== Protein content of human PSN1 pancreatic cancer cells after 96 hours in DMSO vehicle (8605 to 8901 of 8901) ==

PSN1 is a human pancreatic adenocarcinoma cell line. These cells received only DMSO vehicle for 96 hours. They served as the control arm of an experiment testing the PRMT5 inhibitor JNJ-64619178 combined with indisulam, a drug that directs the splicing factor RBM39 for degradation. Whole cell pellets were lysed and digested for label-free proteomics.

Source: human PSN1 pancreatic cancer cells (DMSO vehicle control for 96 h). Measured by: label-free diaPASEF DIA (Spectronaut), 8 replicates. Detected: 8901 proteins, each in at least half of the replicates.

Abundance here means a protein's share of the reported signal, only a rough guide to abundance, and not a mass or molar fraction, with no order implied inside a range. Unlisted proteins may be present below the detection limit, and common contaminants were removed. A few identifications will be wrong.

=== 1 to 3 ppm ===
Alpha-2-macroglobulin-like protein 1 (A2ML1); Acetyl-CoA carboxylase 2 (ACACB); Arf-GAP with coiled-coil, ANK repeat and PH domain-containing protein 3 (ACAP3); Acyl-coenzyme A thioesterase 11 (ACOT11); Activin receptor type-1B (ACVR1B); Disintegrin and metalloproteinase domain-containing protein 22 (ADAM22); Adhesion G protein-coupled receptor A3 (ADGRA3); Adipocyte enhancer-binding protein 1 (AEBP1); Angiotensinogen (AGT); Allograft inflammatory factor 1-like (AIF1L); Aldehyde dehydrogenase 1A1 (ALDH1A1); Probable RNA/DNA demethylase ALKBH6 (ALKBH6); Alkaline phosphatase, placental type (ALPP/ALPG); Alpha-amylase 1B (AMY1B/AMY1C/AMY1A); Ankyrin repeat domain-containing protein 39 (ANKRD39).
Amine oxidase [copper-containing] 3 (AOC3); AP-1 complex subunit mu-2 (AP1M2); Serum amyloid P-component (APCS); Apolipoprotein D (APOD); Arginase-1 (ARG1); Rho guanine nucleotide exchange factor 25 (ARHGEF25); Rho guanine nucleotide exchange factor 3 (ARHGEF3); Asporin (ASPN); Cysteine protease ATG4D (ATG4D); Brain acid soluble protein 1 (BASP1); B-cell CLL/lymphoma 9 protein (BCL9); Biglycan (BGN); BPI fold-containing family A member 1 (BPIFA1); BPI fold-containing family B member 1 (BPIFB1); BTB/POZ domain-containing protein 8 (BTBD8).
Uncharacterized protein C12orf60 (C12orf60); Transmembrane protein C16orf54 (C16orf54); Complement C1q subcomponent subunit C (C1QC); Uncharacterized protein C22orf31 (C22orf31); C4b-binding protein alpha chain (C4BPA); Bombesin receptor-activated protein C6orf89 (C6orf89); Carbonic anhydrase 12 (CA12); Carbonic anhydrase 2 (CA2); Calcitonin (CALCA); Calpain-9 (CAPN9); Calsequestrin-2 (CASQ2); Caveolae-associated protein 2 (CAVIN2); Coiled-coil domain-containing protein 120 (CCDC120); Coiled-coil domain-containing protein 126 (CCDC126); T-complex protein 1 subunit zeta-2 (CCT6B).
Cell division cycle-associated protein 3 (CDCA3); Cell division cycle-associated protein 7 (CDCA7); Phosphatidate cytidylyltransferase 1 (CDS1); Cell migration-inducing and hyaluronan-binding protein (CEMIP); Centromere protein X (CENPX); Centrosomal protein of 112 kDa (CEP112); Centrosomal protein of 72 kDa (CEP72); Cryptic protein (CFC1); Chromogranin-A (CHGA); Secretogranin-1 (CHGB); Carbohydrate sulfotransferase 10 (CHST10); Carbohydrate sulfotransferase 6 (CHST6); H(+)/Cl(-) exchange transporter 4 (CLCN4); Clusterin (CLU); Nuclear envelope phosphatase-regulatory subunit 1 (CNEP1R1).
Collagen alpha-1(XIV) chain (COL14A1); Collagen alpha-1(XVII) chain (COL17A1); Collagen alpha-2(IV) chain (COL4A2); Collagen alpha-1(V) chain (COL5A1); Collagen alpha-2(V) chain (COL5A2); Carboxypeptidase A4 (CPA4); Centrosomal P4.1-associated protein (CPAP); Carboxypeptidase M (CPM); Protein cramped-like (CRAMP1); CREB/ATF bZIP transcription factor (CREBZF); Cornulin (CRNN); CREB-regulated transcription coactivator 3 (CRTC3); Chondroitin sulfate N-acetylgalactosaminyltransferase 1 (CSGALNACT1); Cystatin-S (CST4); Cystatin-M (CST6).
Cathepsin G (CTSG); Pro-cathepsin H (CTSH); Cullin-9 (CUL9); C-X-C chemokine receptor type 4 (CXCR4); Lanosterol 14-alpha demethylase (CYP51A1); CYFIP-related Rac1 interactor A (CYRIA); Decorin (DCN); Neutrophil defensin 1 (DEFA1/DEFA3); DENN domain-containing protein 5B (DENND5B); Diacylglycerol O-acyltransferase 2 (DGAT2); Dystrophia myotonica WD repeat-containing protein (DMWD); EGF-containing fibulin-like extracellular matrix protein 1 (EFEMP1); Elastin (ELN); EMILIN-1 (EMILIN1); Ecto-NOX disulfide-thiol exchanger 2 (ENOX2).
Ectonucleoside triphosphate diphosphohydrolase 7 (ENTPD7); Eosinophil peroxidase (EPX); N-acetyltransferase ESCO2 (ESCO2); Ewing's tumor-associated antigen 1 (ETAA1); Exophilin-5 (EXPH5); Histone-lysine N-methyltransferase EZH1 (EZH1); Coagulation factor XIII A chain (F13A1); Protein FAM219B (FAM219B); Protein FAM53B (FAM53B); Fibulin-2 (FBLN2); Fibulin-5 (FBLN5); F-box only protein 33 (FBXO33); F-box only protein 6 (FBXO6); F-BAR and double SH3 domains protein 2 (FCHSD2); FYVE, RhoGEF and PH domain-containing protein 6 (FGD6).
FHF complex subunit HOOK-interacting protein 1A (FHIP1A); FIGNL1-interacting regulator of recombination and mitosis (FIRRM); Forkhead box protein P4 (FOXP4); Formimidoyltransferase-cyclodeaminase (FTCD); GRB2-associated-binding protein 2 (GAB2); Glucocorticoid-induced transcript 1 protein (GLCCI1); G-protein coupled receptor 157 (GPR157); G protein-regulated inducer of neurite outgrowth 1 (GPRIN1); Gasdermin-A (GSDMA); Glycogenin-2 (GYG2); Histidine ammonia-lyase (HAL); Hyaluronan synthase 2 (HAS2); Tyrosine-protein kinase HCK (HCK); HLA class II histocompatibility antigen, DP beta 1 chain (HLA-DPB1); 3-hydroxy-3-methylglutaryl-coenzyme A reductase (HMGCR).
Homeobox protein Hox-A11 (HOXA11); Homeobox protein Hox-C4 (HOXC4); Heat shock protein beta-6 (HSPB6); Serine protease HTRA1 (HTRA1); Immediate early response gene 5 protein (IER5); Immunoglobulin lambda-like polypeptide 5 (IGLL5/IGLC1); Interleukin-36 gamma (IL36G); Interleukin-4 receptor subunit alpha (IL4R); Inositol 1,4,5-triphosphate receptor associated 2 (IRAG2); Interferon regulatory factor 6 (IRF6); Interferon regulatory factor 7 (IRF7); Involucrin (IVL); Junctophilin-1 (JPH1); BTB/POZ domain-containing adapter for CUL3-mediated RhoA degradation protein 1 (KCTD13); BTB/POZ domain-containing protein KCTD20 (KCTD20).
Keratinocyte differentiation factor 1 (KDF1); Kelch-like protein 22 (KLHL22); Kallikrein-6 (KLK6); Linker for activation of T-cells family member 2 (LAT2); Lipopolysaccharide-binding protein (LBP); Plastin-2 (LCP1); Galectin-4 (LGALS4); Galectin-7 (LGALS7); Galectin-9B (LGALS9B/LGALS9C); LON peptidase N-terminal domain and RING finger protein 3 (LONRF3); Protein-lysine 6-oxidase (LOX); Lysyl oxidase homolog 2 (LOXL2); Leucine-rich alpha-2-glycoprotein (LRG1); Leucine rich melanocyte differentiation associated (LRMDA); Leucine-rich repeat-containing protein 58 (LRRC58).
Protein MANBAL (MANBAL); Microtubule-associated protein 1A (MAP1A); Microtubule-associated protein 9 (MAP9); MyoD family inhibitor domain-containing protein (MDFIC); Multiple epidermal growth factor-like domains protein 8 (MEGF8); Hippocampus abundant transcript-like protein 1 (MFSD14B); MICAL-like protein 2 (MICALL2); Myeloperoxidase (MPO); Myelin protein zero-like protein 2 (MPZL2); Mitochondrial fission regulator 2 (MTFR2); Bifunctional methylenetetrahydrofolate dehydrogenase/cyclohydrolase 2, mitochondrial (MTHFD2L); Mucin-2 (MUC2); Interferon-induced GTP-binding protein Mx1 (MX1); Myosin light chain kinase, smooth muscle (MYLK); F-box only protein 50 (NCCRP1).
Neutrophil cytosol factor 2 (NCF2); Sialidase-2 (NEU2); Nidogen-1 (NID1); Nidogen-2 (NID2); Protein NipSnap homolog 3B (NIPSNAP3B); Protein naked cuticle homolog 2 (NKD2); Nuclear receptor-binding protein 2 (NRBP2); Alpha-1-acid glycoprotein 1 (ORM1); OTU domain-containing protein 3 (OTUD3); Homeobox protein OTX1 (OTX1); Partner and localizer of BRCA2 (PALB2); Partitioning defective 6 homolog alpha (PARD6A); Protocadherin-1 (PCDH1); Neuroendocrine convertase 1 (PCSK1); ProSAAS (PCSK1N).
Polyhomeotic-like protein 1 (PHC1); Polymeric immunoglobulin receptor (PIGR); Plakophilin-1 (PKP1); Pleckstrin homology domain-containing family H member 2 (PLEKHH2); Phospholipid transfer protein (PLTP); Podocalyxin-like protein 2 (PODXL2); Protein phosphatase 1 regulatory subunit 26 (PPP1R26); Prolargin (PRELP); Proline and serine rich 3 (PROSER3); Proline-rich protein 4 (PRR4); Myeloblastin (PRTN3); Periaxin (PRX); Proactivator polypeptide-like 1 (PSAPL1); Protein-tyrosine kinase 6 (PTK6); PX domain-containing protein 1 (PXDC1).
Peroxidasin homolog (PXDN); R3H domain-containing protein 2 (R3HDM2); Calcipressin-3 (RCAN3); Tumor necrosis factor receptor superfamily member 19L (RELT); Ral guanine nucleotide dissociation stimulator-like 1 (RGL1); Ral guanine nucleotide dissociation stimulator-like 3 (RGL3); RecQ-mediated genome instability protein 1 (RMI1); E3 ubiquitin-protein ligase RNF26 (RNF26); AP-4 complex accessory subunit RUSC2 (RUSC2); Serum amyloid A-1 protein (SAA1); SAYSvFN domain-containing protein 1 (SAYSD1); Lathosterol oxidase (SC5D); Sciellin (SCEL); Short-chain dehydrogenase/reductase family 9C member 7 (SDR9C7); Methanethiol oxidase (SELENBP1).
Semaphorin-3C (SEMA3C); Serpin A12 (SERPINA12); Plasminogen activator inhibitor 2 (SERPINB2); Serpin B7 (SERPINB7); Plasma protease C1 inhibitor (SERPING1); Histone-lysine N-methyltransferase SETD5 (SETD5); Shugoshin 2 (SGO2); SH3 and multiple ankyrin repeat domains protein 2 (SHANK2); Single Ig IL-1-related receptor (SIGIRR); Signal-induced proliferation-associated 1-like protein 2 (SIPA1L2); Solute carrier family 12 member 5 (SLC12A5); Choline transporter-like protein 2 (SLC44A2); Band 3 anion transport protein (SLC4A1); Solute carrier family 66 member 2 (SLC66A2); Mothers against decapentaplegic homolog 6 (SMAD6).
snRNA-activating protein complex subunit 3 (SNAPC3); Sorting nexin-16 (SNX16); Extracellular superoxide dismutase [Cu-Zn] (SOD3); Sperm-associated antigen 17 (SPAG17); Spindlin-4 (SPIN4); Spectrin beta chain, erythrocytic (SPTB); Sushi repeat-containing protein SRPX (SRPX); StAR-related lipid transfer protein 4 (STARD4); Serine/threonine-protein kinase 17B (STK17B); STE20-related kinase adapter protein beta (STRADB); Synemin (SYNM); TBCC domain-containing protein 1 (TBCCD1); Trichoplein keratin filament-binding protein (TCHP); Terminal nucleotidyltransferase 4A (TENT4A); dTDP-D-glucose 4,6-dehydratase (TGDS).
Protransforming growth factor alpha (TGFA); Thrombospondin-2 (THBS2); TIR domain-containing adapter molecule 1 (TICAM1); Tigger transposable element-derived protein 1 (TIGD1); Voltage-gated chloride channel TMC4 (TMC4); Transmembrane protein 132A (TMEM132A); Protein O-mannosyl-transferase TMTC1 (TMTC1); Tumor necrosis factor receptor superfamily member 1A (TNFRSF1A); Tensin-1 (TNS1); E3 ubiquitin-protein ligase TRIM37 (TRIM37); Tubby-related protein 4 (TULP4); Thioredoxin domain-containing protein 16 (TXNDC16); Serine/threonine-protein kinase Kist (UHMK1); UL16-binding protein 3 (ULBP3); Ubiquitin carboxyl-terminal hydrolase 12 (USP12).
Ubl carboxyl-terminal hydrolase 18 (USP18); Ubiquitin carboxyl-terminal hydrolase 31 (USP31); Ubiquitin carboxyl-terminal hydrolase 45 (USP45); Vesicle-associated membrane protein 1 (VAMP1); Versican core protein (VCAN); Protein VCF1 (VCF1); Neurosecretory protein VGF (VGF); von Willebrand factor A domain-containing protein 1 (VWA1); WD repeat-containing protein 62 (WDR62); Zinc finger BED domain-containing protein 4 (ZBED4); Zinc finger and BTB domain-containing protein 41 (ZBTB41); Zinc finger and BTB domain-containing protein 48 (ZBTB48); Zinc finger E-box-binding homeobox 2 (ZEB2); Zinc finger homeobox protein 3 (ZFHX3); Pancreatic adenocarcinoma up-regulated factor (ZG16B).
Zinc finger protein with KRAB and SCAN domains 7 (ZKSCAN7); Zinc finger protein 180 (ZNF180); Zinc finger protein 184 (ZNF184); Zinc finger protein 239 (ZNF239); Zinc finger protein 250 (ZNF250); Zinc finger protein 260 (ZNF260); Zinc finger protein 276 (ZNF276); Zinc finger protein 3 (ZNF3); Zinc finger protein 317 (ZNF317); Zinc finger protein 397 (ZNF397); Zinc finger protein 420 (ZNF420); Zinc finger protein 430 (ZNF430); Zinc finger protein 436 (ZNF436); Zinc finger protein 496 (ZNF496); Zinc finger protein 532 (ZNF532).
Zinc finger protein 584 (ZNF584); Zinc finger protein 587 (ZNF587); Zinc finger protein 594 (ZNF594); Zinc finger protein 652 (ZNF652); Zinc finger protein 71 (ZNF71); Zinc finger protein 711 (ZNF711); Zinc finger protein 92 (ZNF92); Zinc finger and SCAN domain-containing protein 20 (ZSCAN20); Zinc finger SWIM domain-containing protein 6 (ZSWIM6).

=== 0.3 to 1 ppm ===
C-reactive protein (CRP); Pro-glucagon (GCG); Zinc finger protein 548 (ZNF548).